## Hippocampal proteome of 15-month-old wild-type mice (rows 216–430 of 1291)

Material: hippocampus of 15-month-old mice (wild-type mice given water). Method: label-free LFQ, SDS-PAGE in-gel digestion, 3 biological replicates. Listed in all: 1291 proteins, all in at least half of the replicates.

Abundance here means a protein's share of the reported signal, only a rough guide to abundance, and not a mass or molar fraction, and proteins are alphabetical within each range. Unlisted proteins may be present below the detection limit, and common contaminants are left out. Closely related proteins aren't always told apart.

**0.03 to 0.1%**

| Gene | Protein |
| --- | --- |
| Abat | 4-aminobutyrate aminotransferase, mitochondrial |
| Acot13 | Acyl-coenzyme A thioesterase 13 |
| Actn1 | F-actin cross-linking protein |
| Actr1a | Alpha-centractin |
| Actr2 | Actin-related protein 2 |
| Actr3 | Actin-related protein 3 |
| Ahcyl1 | S-adenosylhomocysteine hydrolase-like protein 1 |
| Ak1 | Adenylate kinase isoenzyme 1 |
| Akr1a1 | Aldo-keto reductase family 1 member A1 |
| Akr1b1 | Aldo-keto reductase family 1 member B1 |
| Amph | Amphiphysin |
| Anp32a | Acidic leucine-rich nuclear phosphoprotein 32 family member A |
| Anxa5 | Annexin A5 |
| Ap1b1 | AP complex subunit beta |
| Ap2m1 | AP-2 complex subunit mu |
| Ap2s1 | AP-2 complex subunit sigma |
| Apoe | Apolipoprotein E |
| Arpc5l | Actin-related protein 2/3 complex subunit 5-like protein |
| Atp1b2 | Sodium/potassium-transporting ATPase subunit beta-2 |
| Atp2b2 | Plasma membrane calcium-transporting ATPase 2 |
| Atp5f1d | ATP synthase F(1) complex subunit delta, mitochondrial |
| Atp5me | ATP synthase F(0) complex subunit e, mitochondrial |
| Atp5mf | ATP synthase F(0) complex subunit f, mitochondrial |
| Atp5mg | ATP synthase F(0) complex subunit g, mitochondrial |
| Atp6v0c | V-type proton ATPase 16 kDa proteolipid subunit c |
| Atp6v1g2 | V-type proton ATPase subunit G 2 |
| Atp6v1h | V-type proton ATPase subunit H |
| Bdh1 | D-beta-hydroxybutyrate dehydrogenase, mitochondrial |
| Bsn | Protein bassoon |
| Camkv | CaM kinase-like vesicle-associated protein |
| Cand1 | Cullin-associated NEDD8-dissociated protein 1 |
| Cap1 | Adenylyl cyclase-associated protein 1 |
| Cisd1 | CDGSH iron-sulfur domain-containing protein 1 |
| Clta | Clathrin light chain A |
| Cltb | Clathrin light chain B |
| Cox5b | Cytochrome c oxidase subunit 5B, mitochondrial |
| Cox6b1 | Cytochrome c oxidase subunit 6B1 |
| Cox6c | Cytochrome c oxidase subunit 6C |
| Cpne6 | Copine-6 |
| Cse1l | Exportin-2 |
| Csrp1 | Cysteine and glycine-rich protein 1 |
| Cyfip2 | Cytoplasmic FMR1-interacting protein 2 |
| Cyrib | CYFIP-related Rac1 interactor B |
| Ddah1 | N(G),N(G)-dimethylarginine dimethylaminohydrolase 1 |
| Dlat | Dihydrolipoyllysine-residue acetyltransferase component of pyruvate dehydrogenase complex, mitochondrial |
| Dld | Dihydrolipoyl dehydrogenase, mitochondrial |
| Dlg4 | Disks large homolog 4 |
| Dmxl2 | DmX-like protein 2 |
| Dnm1l | Dynamin-1-like protein |
| Dstn | Destrin |
| Dynll2 | Dynein light chain 2, cytoplasmic |
| Eef1a2 | Elongation factor 1-alpha 2 |
| Efhd2 | EF-hand domain-containing protein D2 |
| Epb41l3 | Erythrocyte membrane protein band 4.1 like 3 |
| Esd | S-formylglutathione hydrolase |
| Etfa | Electron transfer flavoprotein subunit alpha, mitochondrial |
| Fasn | Fatty acid synthase |
| Fkbp1a | Peptidyl-prolyl cis-trans isomerase FKBP1A |
| Fth1 | Ferritin heavy chain |
| Gda | Guanine deaminase |
| Gdi2 | Rab GDP dissociation inhibitor beta |
| Glod4 | Glyoxalase domain-containing protein 4 |
| Gls | Glutaminase kidney isoform, mitochondrial |
| Gng2 | Guanine nucleotide-binding protein G(I)/G(S)/G(O) subunit gamma-2 |
| Gpd1 | Glycerol-3-phosphate dehydrogenase [NAD(+)], cytoplasmic |
| Gpd2 | Glycerol-3-phosphate dehydrogenase, mitochondrial |
| Gpm6b | Neuronal membrane glycoprotein M6-b |
| Gria2 | Glutamate receptor |
| Gsta4 | Glutathione S-transferase A4 |
| H1-2/H1-3 | Histone H1.2 |
| Hmgb1 | High mobility group protein B1 |
| Hnrnpa1 | Heterogeneous nuclear ribonucleoprotein A1 |
| Hspa12a | Heat shock 70 kDa protein 12A |
| Hspa4 | Heat shock 70 kDa protein 4 |
| Immt | MICOS complex subunit Mic60 |
| Lgalsl | Galectin-related protein |
| Mag | Myelin-associated glycoprotein |
| Map2k1 | Dual specificity mitogen-activated protein kinase kinase 1 |
| Map6 | Microtubule-associated protein 6 |
| Mapre3 | Microtubule-associated protein RP/EB family member 3 |
| Mif | Macrophage migration inhibitory factor |
| Mobp | Myelin-associated oligodendrocyte basic protein |
| Mtch2 | Mitochondrial carrier homolog 2 |
| Myh10 | Myosin-10 |
| Myo5a | Unconventional myosin-Va |
| Napa | Alpha-soluble NSF attachment protein |
| Napg | Gamma-soluble NSF attachment protein |
| Ncan | Neurocan core protein |
| Nckap1 | Nck-associated protein 1 |
| Ndufa10 | NADH dehydrogenase [ubiquinone] 1 alpha subcomplex subunit 10, mitochondrial |
| Ndufa12 | NADH dehydrogenase [ubiquinone] 1 alpha subcomplex subunit 12 |
| Ndufa13 | NADH dehydrogenase [ubiquinone] 1 alpha subcomplex subunit 13 |
| Ndufa4 | Cytochrome c oxidase subunit NDUFA4 |
| Ndufa8 | NADH dehydrogenase [ubiquinone] 1 alpha subcomplex subunit 8 |
| Ndufa9 | NADH dehydrogenase [ubiquinone] 1 alpha subcomplex subunit 9, mitochondrial |
| Ndufb10 | NADH dehydrogenase [ubiquinone] 1 beta subcomplex subunit 10 |
| Ndufb4 | NADH dehydrogenase [ubiquinone] 1 beta subcomplex subunit 4 |
| Ndufs2 | NADH dehydrogenase [ubiquinone] iron-sulfur protein 2, mitochondrial |
| Ndufs3 | NADH dehydrogenase [ubiquinone] iron-sulfur protein 3, mitochondrial |
| Nefl | Neurofilament light polypeptide |
| Nfasc | Neurofascin |
| Nipsnap1 | Protein NipSnap homolog 1 |
| Nme1 | Nucleoside diphosphate kinase A |
| Npepps | Puromycin-sensitive aminopeptidase |
| Nptn | Neuroplastin |
| Ogdh | 2-oxoglutarate dehydrogenase complex component E1 |
| Ogdhl | 2-oxoglutarate dehydrogenase-like, mitochondrial |
| Pacsin1 | Protein kinase C and casein kinase substrate in neurons protein 1 |
| Park7 | Parkinson disease protein 7 homolog |
| Pcmt1 | Protein-L-isoaspartate(D-aspartate) O-methyltransferase |
| Pdxp | Chronophin |
| Pfkl | ATP-dependent 6-phosphofructokinase, liver type |
| Pfkm | ATP-dependent 6-phosphofructokinase, muscle type |
| Pfkp | ATP-dependent 6-phosphofructokinase, platelet type |
| Pfn1 | Profilin-1 |
| Phyhip | Phytanoyl-CoA hydroxylase-interacting protein |
| Pitpna | Phosphatidylinositol transfer protein alpha isoform |
| Plec | Plectin |
| Ppp2ca | Serine/threonine-protein phosphatase 2A catalytic subunit alpha isoform |
| Prps1 | Ribose-phosphate pyrophosphokinase 1 |
| Ptpa | Serine/threonine-protein phosphatase 2A activator |
| Pura | Transcriptional activator protein Pur-alpha |
| Qdpr | Dihydropteridine reductase |
| Rab10 | Ras-related protein Rab-10 |
| Rab14 | Ras-related protein Rab-14 |
| Rab2a | Ras-related protein Rab-2A |
| Rab5c | Ras-related protein Rab-5C |
| Rab7a | Ras-related protein Rab-7a |
| Rala | Ras-related protein Ral-A |
| Ran | GTP-binding nuclear protein Ran |
| Rap1b | Ras-related protein Rap-1b |
| Rap1gds1 | Rap1 GTPase-GDP dissociation stimulator 1 |
| Rhoa/Rhoc | Transforming protein RhoA |
| Rps3 | Small ribosomal subunit protein uS3 |
| Rps3a | Small ribosomal subunit protein eS1 |
| Rtn3 | Reticulon-3 |
| Rtn4 | Reticulon-4 |
| Sdhb | Succinate dehydrogenase [ubiquinone] iron-sulfur subunit, mitochondrial |
| Septin7 | Septin-7 |
| Sirt2 | NAD-dependent protein deacetylase sirtuin-2 |
| Slc25a11 | Mitochondrial 2-oxoglutarate/malate carrier protein |
| Slc4a4 | Electrogenic sodium bicarbonate cotransporter 1 |
| Slc8a2 | Sodium/calcium exchanger 2 |
| Stx1a | Syntaxin-1A |
| Sucla2 | Succinate--CoA ligase [ADP-forming] subunit beta, mitochondrial |
| Sv2a | Synaptic vesicle glycoprotein 2A |
| Sv2b | Synaptic vesicle glycoprotein 2B |
| Syngap1 | Ras/Rap GTPase-activating protein SynGAP |
| Syngr3 | Synaptogyrin-3 |
| Tmod2 | Tropomodulin-2 |
| Tufm | Elongation factor Tu, mitochondrial |
| Ube2n | Ubiquitin-conjugating enzyme E2 N |
| Ube2v2/Ube2v1 | Ubiquitin-conjugating enzyme E2 variant 2 |
| Uqcrq | Cytochrome b-c1 complex subunit 8 |
| Usp5 | Ubiquitin carboxyl-terminal hydrolase 5 |
| Vapa | Vesicle-associated membrane protein-associated protein A |
| Wdr1 | WD repeat-containing protein 1 |
| Wdr7 | WD repeat-containing protein 7 |

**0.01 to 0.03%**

| Gene name | Protein |
| --- | --- |
| Add2 | Beta-adducin |
| Ak4 | Adenylate kinase 4, mitochondrial |
| Cdc42 | Cell division control protein 42 homolog |
| Chchd6 | MICOS complex subunit Mic25 |
| Cntnap1 | Contactin-associated protein 1 |
| Cotl1 | Coactosin-like protein |
| Cplx2 | Complexin-2 |
| Cyb5b | Cytochrome b5 type B |
| Cyb5r3 | NADH-cytochrome b5 reductase 3 |
| Dbn1 | Drebrin |
| Dlst | Dihydrolipoyllysine-residue succinyltransferase component of 2-oxoglutarate dehydrogenase complex, mitochondrial |
| Echs1 | Enoyl-CoA hydratase, mitochondrial |
| Epb41l1 | Band 4.1-like protein 1 |
| Fscn1 | Fascin |
| Gja1 | Gap junction alpha-1 protein |
| Glo1 | Lactoylglutathione lyase |
| Gnai1 | Guanine nucleotide-binding protein G(i) subunit alpha-1 |
| Gnai2 | Guanine nucleotide-binding protein G(i) subunit alpha-2 |
| Hapln1 | Hyaluronan and proteoglycan link protein 1 |
| Hnrnpd | Heterogeneous nuclear ribonucleoprotein D0 |
| Hnrnpk | Heterogeneous nuclear ribonucleoprotein K |
| Hprt1 | Hypoxanthine-guanine phosphoribosyltransferase |
| Hras | GTPase HRas |
| Hspa5 | Endoplasmic reticulum chaperone BiP |
| Idh1 | Isocitrate dehydrogenase [NADP] cytoplasmic |
| Impa1 | Inositol monophosphatase 1 |
| Kcnab2 | Voltage-gated potassium channel subunit beta-2 |
| Lin7a | Protein lin-7 homolog A |
| Map1lc3b | Microtubule-associated protein 1 light chain 3 beta |
| Ndufa6 | NADH dehydrogenase [ubiquinone] 1 alpha subcomplex subunit 6 |
| Ndufb9 | NADH dehydrogenase [ubiquinone] 1 beta subcomplex subunit 9 |
| Ndufv1 | NADH dehydrogenase [ubiquinone] flavoprotein 1, mitochondrial |
| Nipsnap2 | Protein NipSnap homolog 2 |
| Oxct1 | Succinyl-CoA:3-ketoacid coenzyme A transferase 1, mitochondrial |
| Oxr1 | Oxidation resistance protein 1 |
| Pc | Pyruvate carboxylase, mitochondrial |
| Pcbp1 | Poly(rC)-binding protein 1 |
| Plcb1 | 1-phosphatidylinositol 4,5-bisphosphate phosphodiesterase beta-1 |
| Ppa1 | Inorganic pyrophosphatase |
| Prdx3 | Thioredoxin-dependent peroxide reductase, mitochondrial |
| Prkcb | Protein kinase C beta type |
| Psma1 | Proteasome subunit alpha type-1 |
| Psma6 | Proteasome subunit alpha type-6 |
| Psma7 | Proteasome subunit alpha type-7 |
| Psmb5 | Proteasome subunit beta type-5 |
| Ptprz1 | Receptor-type tyrosine-protein phosphatase zeta |
| Rab3c | Ras-related protein Rab-3C |
| Rap2b | Ras-related protein Rap-2b |
| Rhob | Rho-related GTP-binding protein RhoB |
| Rpl18 | Large ribosomal subunit protein eL18 |
| Sdha | Succinate dehydrogenase [ubiquinone] flavoprotein subunit, mitochondrial |
| Set | Protein SET |
| Slc3a2 | Amino acid transporter heavy chain SLC3A2 |
| Slc6a1 | Sodium- and chloride-dependent GABA transporter 1 |
| Srr | Serine racemase |
| Taldo1 | Transaldolase |
| Tpm1 | Tropomyosin alpha-1 chain |